# BP0535, Probable carboxymuconolactone decarboxylase in Bordetella pertussis

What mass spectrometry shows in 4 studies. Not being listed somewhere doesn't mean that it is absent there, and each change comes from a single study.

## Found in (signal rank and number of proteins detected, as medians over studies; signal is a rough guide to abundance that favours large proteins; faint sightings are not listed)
- cultured cells | rank 250 of 1500 (4 studies, 53 to 790)

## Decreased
- Bordetella pertussis Tohama I cultured in Steiner-Scholte medium | hfq deletion vs wild type, both in iron-depleted medium | 1.7-fold (n=4)
- TCA-precipitated culture supernatant of Bordetella pertussis Tohama I grown in Stainer-Scholte medium | JN1 rplN 5'-UTR mutant vs wild type | 2.2-fold (n=3)
- Bordetella pertussis Tohama I cells grown in Stainer-Scholte medium | 50 mM MgSO4 modulating conditions vs non-modulating conditions, in wild type | 2.6-fold (n=5)